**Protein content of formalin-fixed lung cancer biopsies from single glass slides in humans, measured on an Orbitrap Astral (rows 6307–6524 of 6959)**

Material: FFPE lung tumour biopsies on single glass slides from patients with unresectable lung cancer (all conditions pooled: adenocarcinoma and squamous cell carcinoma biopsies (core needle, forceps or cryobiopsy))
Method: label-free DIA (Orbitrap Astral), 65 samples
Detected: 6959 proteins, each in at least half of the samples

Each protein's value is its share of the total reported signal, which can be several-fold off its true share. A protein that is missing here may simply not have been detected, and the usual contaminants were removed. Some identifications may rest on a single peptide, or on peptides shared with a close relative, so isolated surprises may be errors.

| rank | gene | name | amount (ppm) | seen in |
| --- | --- | --- | --- | --- |
| 6307 | LIME1 | Lck-interacting transmembrane adapter 1 | 6.8 | 39/65 |
| 6308 | DAPP1 | Dual adapter for phosphotyrosine and 3-phosphotyrosine and 3-phosphoinositide | 6.8 | 37/65 |
| 6309 | FAT1 | Protocadherin Fat 1 | 6.8 | 46/65 |
| 6310 | PTPN7 | Tyrosine-protein phosphatase non-receptor type 7 | 6.8 | 42/65 |
| 6311 | GFPT2 | Glutamine--fructose-6-phosphate aminotransferase [isomerizing] 2 | 6.8 | 38/65 |
| 6312 | TAF2 | Transcription initiation factor TFIID subunit 2 | 6.8 | 47/65 |
| 6313 | MEST | Mesoderm-specific transcript homolog protein | 6.8 | 46/65 |
| 6314 | IFT172 | Intraflagellar transport protein 172 homolog | 6.8 | 45/65 |
| 6315 | OSBPL2 | Oxysterol-binding protein-related protein 2 | 6.8 | 50/65 |
| 6316 | CXorf38 | Uncharacterized protein CXorf38 | 6.8 | 41/65 |
| 6317 | TAF4 | Transcription initiation factor TFIID subunit 4 | 6.8 | 52/65 |
| 6318 | PRTFDC1 | Phosphoribosyltransferase domain-containing protein 1 | 6.8 | 40/65 |
| 6319 | TMEM131 | Transmembrane protein 131 | 6.8 | 39/65 |
| 6320 | ARFRP1 | ADP-ribosylation factor-related protein 1 | 6.7 | 38/65 |
| 6321 | PLEKHA6 | Pleckstrin homology domain-containing family A member 6 | 6.7 | 46/65 |
| 6322 | HERC1 | Probable E3 ubiquitin-protein ligase HERC1 | 6.7 | 42/65 |
| 6323 | TGFBR1 | TGF-beta receptor type-1 | 6.7 | 43/65 |
| 6324 | PIK3CB | Phosphatidylinositol 4,5-bisphosphate 3-kinase catalytic subunit beta isoform | 6.7 | 46/65 |
| 6325 | SLC4A7 | Sodium bicarbonate cotransporter 3 | 6.7 | 44/65 |
| 6326 | TM7SF2 | Delta(14)-sterol reductase TM7SF2 | 6.7 | 39/65 |
| 6327 | TTC39B | Tetratricopeptide repeat protein 39B | 6.7 | 53/65 |
| 6328 | FBXO11 | F-box only protein 11 | 6.7 | 43/65 |
| 6329 | HDAC4 | Histone deacetylase 4 | 6.7 | 52/65 |
| 6330 | D2HGDH | D-2-hydroxyglutarate dehydrogenase, mitochondrial | 6.7 | 49/65 |
| 6331 | AP4S1 | AP-4 complex subunit sigma-1 | 6.6 | 33/65 |
| 6332 | ELF2 | ETS-related transcription factor Elf-2 | 6.6 | 47/65 |
| 6333 | VAMP4 | Vesicle-associated membrane protein 4 | 6.6 | 45/65 |
| 6334 | ABCC5 | ATP-binding cassette sub-family C member 5 | 6.6 | 38/65 |
| 6335 | CAAP1 | Caspase activity and apoptosis inhibitor 1 | 6.6 | 41/65 |
| 6336 | LDLRAP1 | Low density lipoprotein receptor adapter protein 1 | 6.6 | 46/65 |
| 6337 | ARHGEF33 | Rho guanine nucleotide exchange factor 33 | 6.6 | 35/65 |
| 6338 | ENPP1 | Ectonucleotide pyrophosphatase/phosphodiesterase family member 1 | 6.6 | 35/65 |
| 6339 | AFG2B | ATPase family gene 2 protein homolog B | 6.6 | 56/65 |
| 6340 | GASK1B | Golgi-associated kinase 1B | 6.6 | 37/65 |
| 6341 | TTI1 | TELO2-interacting protein 1 homolog | 6.6 | 46/65 |
| 6342 | PXK | PX domain-containing protein kinase-like protein | 6.6 | 50/65 |
| 6343 | SYTL2 | Synaptotagmin-like protein 2 | 6.6 | 45/65 |
| 6344 | TSPYL5 | Testis-specific Y-encoded-like protein 5 | 6.6 | 43/65 |
| 6345 | USP25 | Ubiquitin carboxyl-terminal hydrolase 25 | 6.6 | 48/65 |
| 6346 | LETMD1 | LETM1 domain-containing protein 1 | 6.6 | 43/65 |
| 6347 | KBTBD2 | Kelch repeat and BTB domain-containing protein 2 | 6.6 | 36/65 |
| 6348 | RIOX2 | Ribosomal oxygenase 2 | 6.5 | 48/65 |
| 6349 | ERCC3 | General transcription and DNA repair factor IIH helicase/translocase subunit XPB | 6.5 | 51/65 |
| 6350 | LMF1 | Lipase maturation factor 1 | 6.5 | 47/65 |
| 6351 | SELP | P-selectin | 6.5 | 40/65 |
| 6352 | GTF3C6 | General transcription factor 3C polypeptide 6 | 6.5 | 48/65 |
| 6353 | ATP11C | Phospholipid-transporting ATPase IG | 6.5 | 47/65 |
| 6354 | GLT8D1 | Glycosyltransferase 8 domain-containing protein 1 | 6.5 | 41/65 |
| 6355 | FMO1 | Flavin-containing monooxygenase 1 | 6.5 | 33/65 |
| 6356 | PAG1 | Phosphoprotein associated with glycosphingolipid-enriched microdomains 1 | 6.5 | 45/65 |
| 6357 | C2CD2L | Phospholipid transfer protein C2CD2L | 6.5 | 55/65 |
| 6358 | APTX | Aprataxin | 6.5 | 48/65 |
| 6359 | DDR2 | Discoidin domain-containing receptor 2 | 6.5 | 36/65 |
| 6360 | POMP | Proteasome maturation protein | 6.5 | 44/65 |
| 6361 | NDEL1 | Nuclear distribution protein nudE-like 1 | 6.5 | 42/65 |
| 6362 | SLCO3A1 | Solute carrier organic anion transporter family member 3A1 | 6.5 | 38/65 |
| 6363 | NFYA | Nuclear transcription factor Y subunit alpha | 6.5 | 49/65 |
| 6364 | SLC52A2 | Solute carrier family 52, riboflavin transporter, member 2 | 6.5 | 40/65 |
| 6365 | UBE2T | Ubiquitin-conjugating enzyme E2 T | 6.5 | 39/65 |
| 6366 | IGLV2-18 | Immunoglobulin lambda variable 2-18 | 6.5 | 33/65 |
| 6367 | IGLV2-14 | Immunoglobulin lambda variable 2-14 | 6.5 | 34/65 |
| 6368 | GP9 | Platelet glycoprotein IX | 6.5 | 37/65 |
| 6369 | PSAPL1 | Proactivator polypeptide-like 1 | 6.5 | 37/65 |
| 6370 | KLHL36 | Kelch-like protein 36 | 6.5 | 34/65 |
| 6371 | OLFML2B | Olfactomedin-like protein 2B | 6.4 | 39/65 |
| 6372 | SMAD2 | Mothers against decapentaplegic homolog 2 | 6.4 | 44/65 |
| 6373 | DERL2 | Derlin-2 | 6.4 | 38/65 |
| 6374 | UNC13B | Protein unc-13 homolog B | 6.4 | 39/65 |
| 6375 | ATG13 | Autophagy-related protein 13 | 6.4 | 39/65 |
| 6376 | GSDME | Gasdermin-E | 6.4 | 50/65 |
| 6377 | CLASRP | CLK4-associating serine/arginine rich protein | 6.4 | 33/65 |
| 6378 | CEP250 | Centrosome-associated protein CEP250 | 6.4 | 51/65 |
| 6379 | WASHC1 | WASH complex subunit 1 | 6.4 | 55/65 |
| 6380 | FAM83B | Protein FAM83B | 6.4 | 41/65 |
| 6381 | SGSM3 | Small G protein signaling modulator 3 | 6.4 | 48/65 |
| 6382 | IFT88 | Intraflagellar transport protein 88 homolog | 6.4 | 44/65 |
| 6383 | USP40 | Ubiquitin carboxyl-terminal hydrolase 40 | 6.4 | 49/65 |
| 6384 | SERPINA6 | Corticosteroid-binding globulin | 6.4 | 34/65 |
| 6385 | LPAR1 | Lysophosphatidic acid receptor 1 | 6.4 | 43/65 |
| 6386 | TMOD2 | Tropomodulin-2 | 6.4 | 46/65 |
| 6387 | FAAH | Fatty-acid amide hydrolase 1 | 6.4 | 49/65 |
| 6388 | NFRKB | Nuclear factor related to kappa-B-binding protein | 6.4 | 46/65 |
| 6389 | CADPS2 | Calcium-dependent secretion activator 2 | 6.4 | 38/65 |
| 6390 | PTPN13 | Tyrosine-protein phosphatase non-receptor type 13 | 6.3 | 48/65 |
| 6391 | ETS1 | Protein C-ets-1 | 6.3 | 34/65 |
| 6392 | RHOF | Rho-related GTP-binding protein RhoF | 6.3 | 41/65 |
| 6393 | PLA2G4E | Cytosolic phospholipase A2 epsilon | 6.3 | 47/65 |
| 6394 | KCTD10 | BTB/POZ domain-containing adapter for CUL3-mediated RhoA degradation protein 3 | 6.3 | 38/65 |
| 6395 | NEIL2 | Endonuclease 8-like 2 | 6.3 | 36/65 |
| 6396 | CWF19L2 | CWF19-like protein 2 | 6.3 | 42/65 |
| 6397 | APOBEC3F | DNA dC->dU-editing enzyme APOBEC-3F | 6.3 | 44/65 |
| 6398 | ICAM2 | Intercellular adhesion molecule 2 | 6.3 | 37/65 |
| 6399 | EP400 | E1A-binding protein p400 | 6.3 | 56/65 |
| 6400 | FBLN7 | Fibulin-7 | 6.3 | 33/65 |
| 6401 | MEA1 | Male-enhanced antigen 1 | 6.3 | 45/65 |
| 6402 | FAIM | Fas apoptotic inhibitory molecule 1 | 6.3 | 38/65 |
| 6403 | MAPK7 | Mitogen-activated protein kinase 7 | 6.3 | 52/65 |
| 6404 | TRIM38 | E3 ubiquitin-protein ligase TRIM38 | 6.3 | 51/65 |
| 6405 | NUDT18 | 8-oxo-dGDP phosphatase NUDT18 | 6.2 | 42/65 |
| 6406 | TSC1 | Hamartin | 6.2 | 52/65 |
| 6407 | NPRL3 | GATOR1 complex protein NPRL3 | 6.2 | 46/65 |
| 6408 | SASH1 | SAM and SH3 domain-containing protein 1 | 6.2 | 43/65 |
| 6409 | DTNB | Dystrobrevin beta | 6.2 | 39/65 |
| 6410 | VAV2 | Guanine nucleotide exchange factor VAV2 | 6.2 | 51/65 |
| 6411 | CHEK2 | Serine/threonine-protein kinase Chk2 | 6.2 | 41/65 |
| 6412 | UBL7 | Ubiquitin-like protein 7 | 6.2 | 47/65 |
| 6413 | PTPRG | Receptor-type tyrosine-protein phosphatase gamma | 6.2 | 51/65 |
| 6414 | ADAMTSL4 | ADAMTS-like protein 4 | 6.2 | 33/65 |
| 6415 | B4GALT1 | Beta-1,4-galactosyltransferase 1 | 6.2 | 49/65 |
| 6416 | KIF11 | Kinesin-like protein KIF11 | 6.2 | 42/65 |
| 6417 | MALT1 | Mucosa-associated lymphoid tissue lymphoma translocation protein 1 | 6.2 | 49/65 |
| 6418 | ERICH3 | Glutamate-rich protein 3 | 6.2 | 33/65 |
| 6419 | MET | Hepatocyte growth factor receptor | 6.2 | 42/65 |
| 6420 | MTO1 | 5-taurinomethyluridine-[tRNA] synthase subunit MTO1, mitochondrial | 6.2 | 42/65 |
| 6421 | MAP4K1 | Mitogen-activated protein kinase kinase kinase kinase 1 | 6.2 | 40/65 |
| 6422 | CCDC174 | Coiled-coil domain-containing protein 174 | 6.2 | 41/65 |
| 6423 | PBX1 | Pre-B-cell leukemia transcription factor 1 | 6.2 | 40/65 |
| 6424 | STK11IP | Serine/threonine-protein kinase 11-interacting protein | 6.2 | 58/65 |
| 6425 | AHSP | Alpha-hemoglobin-stabilizing protein | 6.2 | 39/65 |
| 6426 | NRCAM | Neuronal cell adhesion molecule | 6.2 | 44/65 |
| 6427 | ALKAL2 | ALK and LTK ligand 2 | 6.1 | 34/65 |
| 6428 | NUDT15 | Nucleotide triphosphate diphosphatase NUDT15 | 6.1 | 40/65 |
| 6429 | ZDHHC20 | Palmitoyltransferase ZDHHC20 | 6.1 | 36/65 |
| 6430 | ADARB1 | Double-stranded RNA-specific editase 1 | 6.1 | 39/65 |
| 6431 | CIAO3 | Cytosolic iron-sulfur assembly component 3 | 6.1 | 44/65 |
| 6432 | ADGRE2 | Adhesion G protein-coupled receptor E2 | 6.1 | 44/65 |
| 6433 | CEMIP | Cell migration-inducing and hyaluronan-binding protein | 6.1 | 33/65 |
| 6434 | VNN2 | Pantetheine hydrolase VNN2 | 6.1 | 40/65 |
| 6435 | TMCC3 | Transmembrane and coiled-coil domain protein 3 | 6.1 | 52/65 |
| 6436 | CILP2 | Cartilage intermediate layer protein 2 | 6.1 | 36/65 |
| 6437 | GTPBP2 | GTP-binding protein 2 | 6 | 35/65 |
| 6438 | SLIT3 | Slit homolog 3 protein | 6 | 36/65 |
| 6439 | TNFSF10 | Tumor necrosis factor ligand superfamily member 10 | 6 | 44/65 |
| 6440 | IGHMBP2 | DNA-binding protein SMUBP-2 | 6 | 52/65 |
| 6441 | NFATC1 | Nuclear factor of activated T-cells, cytoplasmic 1 | 6 | 45/65 |
| 6442 | LONP2 | Lon protease homolog 2, peroxisomal | 6 | 52/65 |
| 6443 | PRUNE2 | Protein prune homolog 2 | 6 | 35/65 |
| 6444 | PDZD11 | PDZ domain-containing protein 11 | 6 | 36/65 |
| 6445 | SPG11 | Spatacsin | 6 | 56/65 |
| 6446 | RPS6KA5 | Ribosomal protein S6 kinase alpha-5 | 6 | 48/65 |
| 6447 | CENPV | Centromere protein V | 6 | 44/65 |
| 6448 | CTSF | Cathepsin F | 6 | 37/65 |
| 6449 | WNT11 | Protein Wnt-11 | 6 | 34/65 |
| 6450 | SARDH | Sarcosine dehydrogenase, mitochondrial | 6 | 34/65 |
| 6451 | SLC49A4 | Solute carrier family 49 member 4 | 6 | 35/65 |
| 6452 | RNF13 | E3 ubiquitin-protein ligase RNF13 | 5.9 | 39/65 |
| 6453 | GEMIN6 | Gem-associated protein 6 | 5.9 | 37/65 |
| 6454 | CHM | Rab proteins geranylgeranyltransferase component A 1 | 5.9 | 35/65 |
| 6455 | WDR7 | WD repeat-containing protein 7 | 5.9 | 55/65 |
| 6456 | ATP6V0C | V-type proton ATPase 16 kDa proteolipid subunit c | 5.9 | 40/65 |
| 6457 | BACH1 | Transcription regulator protein BACH1 | 5.9 | 49/65 |
| 6458 | ALG3 | Dol-P-Man:Man(5)GlcNAc(2)-PP-Dol alpha-1,3-mannosyltransferase | 5.9 | 50/65 |
| 6459 | CETN3 | Centrin-3 | 5.9 | 46/65 |
| 6460 | NVL | Nuclear valosin-containing protein-like | 5.9 | 50/65 |
| 6461 | GGT1 | Glutathione hydrolase 1 proenzyme | 5.9 | 40/65 |
| 6462 | THG1L | Probable tRNA(His) guanylyltransferase | 5.9 | 34/65 |
| 6463 | TAPT1 | Transmembrane anterior posterior transformation protein 1 homolog | 5.9 | 46/65 |
| 6464 | SSBP2 | Single-stranded DNA-binding protein 2 | 5.9 | 37/65 |
| 6465 | TOP3B | DNA topoisomerase 3-beta-1 | 5.9 | 51/65 |
| 6466 | AP1S3 | AP-1 complex subunit sigma-3 | 5.9 | 45/65 |
| 6467 | MPEG1 | Macrophage-expressed gene 1 protein | 5.9 | 34/65 |
| 6468 | DENND4B | DENN domain-containing protein 4B | 5.9 | 42/65 |
| 6469 | TJP3 | Tight junction protein ZO-3 | 5.9 | 44/65 |
| 6470 | PRC1 | Protein regulator of cytokinesis 1 | 5.8 | 39/65 |
| 6471 | TSPAN9 | Tetraspanin-9 | 5.8 | 41/65 |
| 6472 | ILRUN | Protein ILRUN | 5.8 | 44/65 |
| 6473 | RIPK2 | Receptor-interacting serine/threonine-protein kinase 2 | 5.8 | 40/65 |
| 6474 | ARIH2 | E3 ubiquitin-protein ligase ARIH2 | 5.8 | 49/65 |
| 6475 | CHPF | Chondroitin sulfate synthase 2 | 5.8 | 48/65 |
| 6476 | RBM4B | RNA-binding protein 4B | 5.8 | 44/65 |
| 6477 | RAP2A | Ras-related protein Rap-2a | 5.8 | 47/65 |
| 6478 | KDM5A | Lysine-specific demethylase 5A | 5.8 | 36/65 |
| 6479 | MAP3K2 | Mitogen-activated protein kinase kinase kinase 2 | 5.8 | 42/65 |
| 6480 | MED30 | Mediator of RNA polymerase II transcription subunit 30 | 5.8 | 47/65 |
| 6481 | VASN | Vasorin | 5.8 | 41/65 |
| 6482 | ZNHIT2 | Zinc finger HIT domain-containing protein 2 | 5.8 | 40/65 |
| 6483 | C12orf43 | chromosome 12 open reading frame 43 | 5.8 | 41/65 |
| 6484 | SIGLEC9 | Sialic acid-binding Ig-like lectin 9 | 5.8 | 34/65 |
| 6485 | PDCD2 | Programmed cell death protein 2 | 5.8 | 49/65 |
| 6486 | TRIM5 | Tripartite motif-containing protein 5 | 5.8 | 38/65 |
| 6487 | MCTP2 | Multiple C2 and transmembrane domain-containing protein 2 | 5.8 | 39/65 |
| 6488 | KHDC4 | KH homology domain-containing protein 4 | 5.8 | 38/65 |
| 6489 | RNPC3 | RNA-binding region-containing protein 3 | 5.8 | 40/65 |
| 6490 | UGGT2 | UDP-glucose:glycoprotein glucosyltransferase 2 | 5.7 | 45/65 |
| 6491 | RANBP6 | Ran-binding protein 6 | 5.7 | 46/65 |
| 6492 | TMEM40 | Transmembrane protein 40 | 5.7 | 36/65 |
| 6493 | CLCN3 | H(+)/Cl(-) exchange transporter 3 | 5.7 | 44/65 |
| 6494 | NCKIPSD | NCK-interacting protein with SH3 domain | 5.7 | 59/65 |
| 6495 | SH2D1A | SH2 domain-containing protein 1A | 5.7 | 39/65 |
| 6496 | PERP | p53 apoptosis effector related to PMP-22 | 5.7 | 36/65 |
| 6497 | NKIRAS2 | NF-kappa-B inhibitor-interacting Ras-like protein 2 | 5.7 | 43/65 |
| 6498 | METTL15 | 12S rRNA N(4)-cytidine methyltransferase METTL15 | 5.7 | 45/65 |
| 6499 | PTGS2 | Prostaglandin G/H synthase 2 | 5.7 | 38/65 |
| 6500 | TMLHE | Trimethyllysine dioxygenase, mitochondrial | 5.7 | 50/65 |
| 6501 | SHKBP1 | SH3KBP1-binding protein 1 | 5.7 | 45/65 |
| 6502 | FAM118B | Protein FAM118B | 5.7 | 46/65 |
| 6503 | PECR | Peroxisomal trans-2-enoyl-CoA reductase | 5.7 | 35/65 |
| 6504 | SIN3B | Paired amphipathic helix protein Sin3b | 5.7 | 47/65 |
| 6505 | MAP2K7 | Dual specificity mitogen-activated protein kinase kinase 7 | 5.7 | 43/65 |
| 6506 | GP5 | Platelet glycoprotein V | 5.6 | 33/65 |
| 6507 | CCDC85C | Coiled-coil domain-containing protein 85C | 5.6 | 37/65 |
| 6508 | SPI1 | Transcription factor PU.1 | 5.6 | 37/65 |
| 6509 | CDH6 | Cadherin-6 | 5.6 | 35/65 |
| 6510 | ZNF280C | Zinc finger protein 280C | 5.6 | 35/65 |
| 6511 | KAT2A | Histone acetyltransferase KAT2A | 5.6 | 40/65 |
| 6512 | DAB2IP | Disabled homolog 2-interacting protein | 5.6 | 46/65 |
| 6513 | RNF220 | E3 ubiquitin-protein ligase RNF220 | 5.6 | 45/65 |
| 6514 | KDM3A | Lysine-specific demethylase 3A | 5.6 | 38/65 |
| 6515 | WDR89 | WD repeat-containing protein 89 | 5.6 | 51/65 |
| 6516 | JUND | Transcription factor JunD | 5.6 | 43/65 |
| 6517 | TMEM68 | DGAT1/2-independent enzyme synthesizing storage lipids | 5.6 | 34/65 |
| 6518 | PHF10 | PHD finger protein 10 | 5.6 | 46/65 |
| 6519 | GNPNAT1 | Glucosamine 6-phosphate N-acetyltransferase | 5.6 | 45/65 |
| 6520 | UBE2J2 | Ubiquitin-conjugating enzyme E2 J2 | 5.5 | 37/65 |
| 6521 | MTUS1 | Microtubule-associated tumor suppressor 1 | 5.5 | 44/65 |
| 6522 | RNASE4 | Ribonuclease 4 | 5.5 | 37/65 |
| 6523 | CD40 | Tumor necrosis factor receptor superfamily member 5 | 5.5 | 43/65 |
| 6524 | FUNDC1 | FUN14 domain-containing protein 1 | 5.5 | 45/65 |